A0ABI8AF47 (Ig-like domain-containing protein) in Felis catus

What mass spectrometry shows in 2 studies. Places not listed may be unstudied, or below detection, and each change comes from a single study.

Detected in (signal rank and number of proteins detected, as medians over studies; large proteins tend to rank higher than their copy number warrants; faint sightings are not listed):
- renal cortex  no. 740 of 2600 (1 study)
- brain  no. 770 of 1300 (1 study)
- renal medulla  no. 1100 of 2400 (1 study)